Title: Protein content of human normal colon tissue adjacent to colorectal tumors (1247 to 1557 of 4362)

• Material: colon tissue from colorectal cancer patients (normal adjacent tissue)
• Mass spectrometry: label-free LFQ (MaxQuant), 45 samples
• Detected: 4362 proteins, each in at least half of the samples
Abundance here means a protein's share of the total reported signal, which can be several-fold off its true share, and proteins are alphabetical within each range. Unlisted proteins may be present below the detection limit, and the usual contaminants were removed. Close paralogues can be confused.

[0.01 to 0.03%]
• Aladin (AAAS)
• Alanine--tRNA ligase, cytoplasmic (AARS1)
• ATP-binding cassette sub-family C member 3 (ABCC3)
• Phosphatidylserine lipase ABHD16A (ABHD16A)
• 3-ketoacyl-CoA thiolase, peroxisomal (ACAA1)
• Acyl-coenzyme A thioesterase 13 (ACOT13)
• Acyl-coenzyme A thioesterase 9, mitochondrial (ACOT9)
• Peroxisomal acyl-coenzyme A oxidase 1 (ACOX1)
• Fatty acid CoA ligase Acsl3 (ACSL3)
• Acetyl-coenzyme A synthetase, cytoplasmic (ACSS2)
• Adenosine deaminase (ADA)
• Adipocyte enhancer-binding protein 1 (AEBP1)
• Afadin (AFDN)
• Mitochondrial inner membrane m-AAA protease component AFG3L2 (AFG3L2)
• Guanidino acid hydrolase, mitochondrial (AGMAT)
• Angiotensinogen (AGT)
• Aminoacyl tRNA synthase complex-interacting multifunctional protein 1 (AIMP1)
• Aminoacyl tRNA synthase complex-interacting multifunctional protein 2 (AIMP2)
• Adenylate kinase 4, mitochondrial (AK4)
• A-kinase anchor protein 12 (AKAP12)
• Protein AMBP (AMBP)
• Aminopeptidase N (ANPEP)
• Annexin A3 (ANXA3)
• AP-2 complex subunit alpha-1 (AP2A1)
• AP-2 complex subunit mu (AP2M1)
• Apoptotic protease-activating factor 1 (APAF1)
• Apoptosis inhibitor 5 (API5)
• Apolipoprotein A-IV (APOA4)
• Apolipoprotein E (APOE)
• Arfaptin-1 (ARFIP1)
• Actin-related protein 2/3 complex subunit 1A (ARPC1A)
• Arf-GAP with SH3 domain, ANK repeat and PH domain-containing protein 2 (ASAP2)
• Plasma membrane calcium-transporting ATPase 4 (ATP2B4)
• ATP synthase F(0) complex subunit j, mitochondrial (ATP5MJ)
• V-type proton ATPase subunit C 1 (ATP6V1C1)
• Breast carcinoma-amplified sequence 1 (BCAS1)
• Branched-chain-amino-acid aminotransferase, mitochondrial (BCAT2)
• Bcl-2-associated transcription factor 1 (BCLAF1)
• Dehydrogenase/reductase SDR family member 6 (BDH2)
• 3'(2'),5'-bisphosphate nucleotidase 1 (BPNT1)
• Transcription factor BTF3 (BTF3)
• Ester hydrolase C11orf54 (C11orf54)
• Complement C4-B (C4B)
• C4b-binding protein alpha chain (C4BPA)
• Complement component C9 (C9)
• Calcium-binding protein 39 (CAB39)
• Calcyclin-binding protein (CACYBP)
• Caprin-1 (CAPRIN1)
• Peripheral plasma membrane protein CASK (CASK)
• Caspase-6 (CASP6)
• Coiled-coil and C2 domain-containing protein 1A (CC2D1A)
• PAT complex subunit CCDC47 (CCDC47)
• CD151 antigen (CD151)
• Leukocyte surface antigen CD47 (CD47)
• CD59 glycoprotein (CD59)
• CD81 antigen (CD81)
• Cell division cycle 5-like protein (CDC5L)
• Cingulin (CGN)
• Chitinase domain-containing protein 1 (CHID1)
• Clathrin interactor 1 (CLINT1)
• ATP-dependent Clp protease proteolytic subunit, mitochondrial (CLPP)
• Calponin-2 (CNN2)
• 2',3'-cyclic-nucleotide 3'-phosphodiesterase (CNP)
• Protein canopy homolog 2 (CNPY2)
• Collagen alpha-1(IV) chain (COL4A1)
• Catechol O-methyltransferase (COMT)
• COP9 signalosome complex subunit 5 (COPS5)
• Coatomer subunit zeta-1 (COPZ1)
• Ubiquinone biosynthesis O-methyltransferase, mitochondrial (COQ3)
• Ubiquinone biosynthesis protein COQ9, mitochondrial (COQ9)
• Cytochrome c oxidase subunit 7A2-like, mitochondrial (COX7A2L)
• Carnitine O-palmitoyltransferase 2, mitochondrial (CPT2)
• Rootletin (CROCC)
• Lambda-crystallin homolog (CRYL1)
• Procathepsin L (CTSL)
• Cullin-3 (CUL3)
• Drebrin-like protein (DBNL)
• DNA damage-binding protein 1 (DDB1)
• Derlin-1 (DERL1)
• D-glutamate cyclase, mitochondrial (DGLUCY)
• Dehydrogenase/reductase SDR family member 11 (DHRS11)
• Dehydrogenase/reductase SDR family member 7 (DHRS7)
• H/ACA ribonucleoprotein complex subunit DKC1 (DKC1)
• DnaJ homolog subfamily A member 2 (DNAJA2)
• DnaJ homolog subfamily B member 11 (DNAJB11)
• Dipeptidyl peptidase 4 (DPP4)
• Deoxyuridine 5'-triphosphate nucleotidohydrolase, mitochondrial (DUT)
• Dynein light chain roadblock-type 1 (DYNLRB1/DYNLRB2)
• Eukaryotic translation initiation factor 1 (EIF1)
• Eukaryotic translation initiation factor 2 subunit 1 (EIF2S1)
• Eukaryotic translation initiation factor 2 subunit 2 (EIF2S2)
• Eukaryotic translation initiation factor 3 subunit A (EIF3A)
• Eukaryotic translation initiation factor 3 subunit D (EIF3D)
• Eukaryotic translation initiation factor 3 subunit E (EIF3E)
• Eukaryotic translation initiation factor 3 subunit F (EIF3F)
• Eukaryotic translation initiation factor 3 subunit G (EIF3G)
• Eukaryotic translation initiation factor 3 subunit H (EIF3H)
• Eukaryotic translation initiation factor 3 subunit L (EIF3L)
• Eukaryotic translation initiation factor 4B (EIF4B)
• Eukaryotic translation initiation factor 5 (EIF5)
• Engulfment and cell motility protein 1 (ELMO1)
• Elongin-B (ELOB)
• Band 4.1-like protein 2 (EPB41L2)
• Bifunctional epoxide hydrolase 2 (EPHX2)
• Erlin-1 (ERLIN1)
• Endoplasmic reticulum metallopeptidase 1 (ERMP1)
• ERO1-like protein alpha (ERO1A)
• Extended synaptotagmin-1 (ESYT1)
• Electron transfer flavoprotein-ubiquinone oxidoreductase, mitochondrial (ETFDH)
• Protein FAM83H (FAM83H)
• Phenylalanine--tRNA ligase alpha subunit (FARSA)
• Flotillin-1 (FLOT1)
• Ras GTPase-activating protein-binding protein 1 (G3BP1)
• Glucose-6-phosphate 1-dehydrogenase (G6PD)
• Lysosomal alpha-glucosidase (GAA)
• Polypeptide N-acetylgalactosaminyltransferase 3 (GALNT3)
• Polypeptide N-acetylgalactosaminyltransferase 4 (GALNT4)
• Polypeptide N-acetylgalactosaminyltransferase 5 (GALNT5)
• Glycine--tRNA ligase (GARS1)
• Trifunctional purine biosynthetic protein adenosine-3 (GART)
• Stalled ribosome sensor GCN1 (GCN1)
• Rab GDP dissociation inhibitor alpha (GDI1)
• Growth hormone-inducible transmembrane protein (GHITM)
• Beta-galactosidase (GLB1)
• Golgi apparatus protein 1 (GLG1)
• Glutaminase kidney isoform, mitochondrial (GLS)
• Mannose-1-phosphate guanylyltransferase catalytic subunit beta (GMPPB)
• Guanine nucleotide-binding protein subunit alpha-13 (GNA13)
• Golgin subfamily A member 3 (GOLGA3)
• Golgi integral membrane protein 4 (GOLIM4)
• Golgi membrane protein 1 (GOLM1)
• Glycerol-3-phosphate dehydrogenase, mitochondrial (GPD2)
• Glutathione peroxidase 3 (GPX3)
• G-rich sequence factor 1 (GRSF1)
• Glutathione S-transferase Mu 1 (GSTM1)
• Glutathione S-transferase Mu 2 (GSTM2)
• General transcription factor II-I (GTF2I)
• GTP-binding protein 1 (GTPBP1)
• Glycogenin-1 (GYG1)
• Histone H1.2 (H1-2)
• Very-long-chain (3R)-3-hydroxyacyl-CoA dehydratase 3 (HACD3)
• Host cell factor 1 (HCFC1)
• Haloacid dehalogenase-like hydrolase domain-containing protein 3 (HDHD3)
• Heme-binding protein 1 (HEBP1)
• Beta-hexosaminidase subunit alpha (HEXA)
• 3-hydroxyisobutyrate dehydrogenase, mitochondrial (HIBADH)
• Adenosine 5'-monophosphoramidase HINT2 (HINT2)
• Hexokinase-2 (HK2)
• Signal peptide peptidase (HM13)
• Porphobilinogen deaminase (HMBS)
• Hydroxymethylglutaryl-CoA lyase, mitochondrial (HMGCL)
• Histamine N-methyltransferase (HNMT)
• Heterogeneous nuclear ribonucleoprotein H2 (HNRNPH2)
• Hypoxanthine-guanine phosphoribosyltransferase (HPRT1)
• Histidine-rich glycoprotein (HRG)
• Hydroxysteroid dehydrogenase-like protein 2 (HSDL2)
• Heat shock-related 70 kDa protein 2 (HSPA2)
• Immunoglobulin heavy variable 3-7 (IGHV3-7)
• Immunoglobulin heavy variable 6-1 (IGHV6-1)
• Pro-interleukin-16 (IL16)
• Importin-9 (IPO9)
• Isochorismatase domain-containing protein 1 (ISOC1)
• Integrin alpha-1 (ITGA1)
• Integrin alpha-6 (ITGA6)
• Integrin beta-4 (ITGB4)
• Kinesin light chain 1 (KLC1)
• Importin subunit alpha-3 (KPNA4)
• GTPase KRas (KRAS)
• Serine beta-lactamase-like protein LACTB, mitochondrial (LACTB)
• Laminin subunit alpha-5 (LAMA5)
• Laminin subunit beta-2 (LAMB2)
• Legumain (LGMN)
• Phospholysine phosphohistidine inorganic pyrophosphate phosphatase (LHPP)
• LIM and senescent cell antigen-like-containing domain protein 1 (LIMS1)
• Lipolysis-stimulated lipoprotein receptor (LSR)
• Putative RNA-binding protein Luc7-like 2 (LUC7L2)
• Luc7-like protein 3 (LUC7L3)
• Acyl-protein thioesterase 2 (LYPLA2)
• Dual specificity mitogen-activated protein kinase kinase 6 (MAP2K6)
• Microtubule-associated protein 4 (MAP4)
• Methionine adenosyltransferase 2 subunit beta (MAT2B)
• Cell surface glycoprotein MUC18 (MCAM)
• Methylcrotonoyl-CoA carboxylase beta chain, mitochondrial (MCCC2)
• LRP chaperone MESD (MESD)
• Microfibrillar-associated protein 2 (MFAP2)
• [F-actin]-monooxygenase MICAL1 (MICAL1)
• Protein MIX23 (MIX23)
• Double-strand break repair protein MRE11 (MRE11)
• NADH-ubiquinone oxidoreductase chain 4 (MT-ND4)
• S-methyl-5'-thioadenosine phosphorylase (MTAP)
• Mucin-13 (MUC13)
• Unconventional myosin-XVB (MYO15B)
• Unconventional myosin-Vb (MYO5B)
• Unconventional myosin-VIIb (MYO7B)
• N-acetyl-D-glucosamine kinase (NAGK)
• Nucleosome assembly protein 1-like 1 (NAP1L1)
• Alpha-soluble NSF attachment protein (NAPA)
• NAD(P)H-hydrate epimerase (NAXE)
• SH2/SH3 adapter protein NCK1 (NCK1)
• NADH dehydrogenase [ubiquinone] 1 alpha subcomplex subunit 11 (NDUFA11)
• NADH dehydrogenase [ubiquinone] 1 alpha subcomplex subunit 6 (NDUFA6)
• Acyl carrier protein, mitochondrial (NDUFAB1)
• NADH dehydrogenase [ubiquinone] 1 alpha subcomplex assembly factor 2 (NDUFAF2)
• NADH dehydrogenase [ubiquinone] 1 beta subcomplex subunit 4 (NDUFB4)
• NADH dehydrogenase [ubiquinone] 1 beta subcomplex subunit 9 (NDUFB9)
• NADH dehydrogenase [ubiquinone] iron-sulfur protein 6, mitochondrial (NDUFS6)
• NADH dehydrogenase [ubiquinone] iron-sulfur protein 8, mitochondrial (NDUFS8)
• Nuclear factor NF-kappa-B p105 subunit (NFKB1)
• Nidogen-1 (NID1)
• Protein NipSnap homolog 2 (NIPSNAP2)
• Omega-amidase NIT2 (NIT2)
• Nucleobindin-2 (NUCB2)
• Cleavage and polyadenylation specificity factor subunit 5 (NUDT21)
• ADP-sugar pyrophosphatase (NUDT5)
• Osteoclast-stimulating factor 1 (OSTF1)
• Serine/threonine-protein kinase OSR1 (OXSR1)
• Pterin-4-alpha-carbinolamine dehydratase (PCBD1)
• Proliferating cell nuclear antigen (PCNA)
• Choline-phosphate cytidylyltransferase A (PCYT1A)
• Protein disulfide-isomerase A5 (PDIA5)
• PDZ and LIM domain protein 3 (PDLIM3)
• PDZ and LIM domain protein 5 (PDLIM5)
• 6-phosphofructo-2-kinase/fructose-2,6-bisphosphatase 2 (PFKFB2)
• ATP-dependent 6-phosphofructokinase, platelet type (PFKP)
• 14 kDa phosphohistidine phosphatase (PHPT1)
• Perilipin-3 (PLIN3)
• Pyridoxal phosphate homeostasis protein (PLPBP)
• Protein PML (PML)
• Serum paraoxonase/arylesterase 2 (PON2)
• Peptidyl-prolyl cis-trans isomerase F, mitochondrial (PPIF)
• Serine/threonine-protein phosphatase PP1-beta catalytic subunit (PPP1CB)
• Protein phosphatase 1 regulatory subunit 12A (PPP1R12A)
• Palmitoyl-protein thioesterase 1 (PPT1)
• Pre-mRNA-processing-splicing factor 8 (PRPF8)
• Ribose-phosphate pyrophosphokinase 2 (PRPS2)
• Proteasome subunit beta type-7 (PSMB7)
• 26S proteasome regulatory subunit 4 (PSMC1)
• 26S proteasome regulatory subunit 7 (PSMC2)
• 26S proteasome regulatory subunit 6A (PSMC3)
• 26S proteasome regulatory subunit 10B (PSMC6)
• 26S proteasome non-ATPase regulatory subunit 14 (PSMD14)
• 26S proteasome non-ATPase regulatory subunit 6 (PSMD6)
• 26S proteasome non-ATPase regulatory subunit 7 (PSMD7)
• Transcriptional activator protein Pur-alpha (PURA)
• Sulfhydryl oxidase 1 (QSOX1)
• Ras-related protein Rab-21 (RAB21)
• Ras-related protein Rab-25 (RAB25)
• RNA-binding protein 12 (RBM12)
• RNA-binding protein 8A (RBM8A)
• Rho-related GTP-binding protein RhoG (RHOG)
• Ribosomal protein eS27-like (RPS27L)
• RNA transcription, translation and transport factor protein (RTRAF)
• RuvB-like 1 (RUVBL1)
• Protein S100-A13 (S100A13)
• Sorting and assembly machinery component 50 homolog (SAMM50)
• Serine--tRNA ligase, mitochondrial (SARS2)
• Secretory carrier-associated membrane protein 2 (SCAMP2)
• Protein transport protein Sec23A (SEC23A)
• Alpha-2-antiplasmin (SERPINF2)
• Sideroflexin-1 (SFXN1)
• Endophilin-B1 (SH3GLB1)
• Sulfate transporter (SLC26A2)
• Chloride anion exchanger (SLC26A3)
• SWI/SNF complex subunit SMARCC2 (SMARCC2)
• Sphingomyelin phosphodiesterase 4 (SMPD4)
• Synaptosomal-associated protein 23 (SNAP23)
• Small nuclear ribonucleoprotein-associated proteins B and B' (SNRPB/SNRPN)
• Sorbitol dehydrogenase (SORD)
• Spectrin alpha chain, erythrocytic 1 (SPTA1)
• Stathmin (STMN1)
• Syntaxin-12 (STX12)
• Syntaxin-7 (STX7)
• Succinate--CoA ligase [ADP-forming] subunit beta, mitochondrial (SUCLA2)
• SUN domain-containing protein 2 (SUN2)
• Surfeit locus protein 4 (SURF4)
• Tapasin (TAPBP)
• TAR DNA-binding protein 43 (TARDBP)
• Threonine--tRNA ligase 1, cytoplasmic (TARS1)
• Tax1-binding protein 3 (TAX1BP3)
• Transducin beta-like protein 2 (TBL2)
• Testin (TES)
• Transcription factor A, mitochondrial (TFAM)
• Mitochondrial import inner membrane translocase subunit TIM44 (TIMM44)
• Tight junction protein 1 (TJP1)
• Transmembrane 9 superfamily member 3 (TM9SF3)
• Transmembrane protein 205 (TMEM205)
• Transmembrane protein 245 (TMEM245)
• Thioredoxin-related transmembrane protein 1 (TMX1)
• Tensin-1 (TNS1)
• Tubulin polymerization-promoting protein family member 3 (TPPP3)
• Heat shock protein 75 kDa, mitochondrial (TRAP1)
• E3 ubiquitin/ISG15 ligase TRIM25 (TRIM25)
• Transcription intermediary factor 1-beta (TRIM28)
• Tubulin--tyrosine ligase-like protein 12 (TTLL12)
• Twinfilin-2 (TWF2)
• Thioredoxin domain-containing protein 12 (TXNDC12)
• Thioredoxin reductase 1, cytoplasmic (TXNRD1)
• Ubiquitin-conjugating enzyme E2 K (UBE2K)
• UBX domain-containing protein 1 (UBXN1)
• Ubiquitin carboxyl-terminal hydrolase isozyme L3 (UCHL3)
• General vesicular transport factor p115 (USO1)
• Ubiquitin carboxyl-terminal hydrolase 14 (USP14)
• Vesicle-associated membrane protein-associated protein B/C (VAPB)
• Valine--tRNA ligase (VARS1)
• Villin-like protein (VILL)
• Vacuolar protein sorting-associated protein 26A (VPS26A)
• Vacuolar protein sorting-associated protein 4B (VPS4B)
• von Willebrand factor A domain-containing protein 5A (VWA5A)
• Xaa-Pro aminopeptidase 1 (XPNPEP1)
• Exportin-1 (XPO1)
• BUB3-interacting and GLEBS motif-containing protein ZNF207 (ZNF207)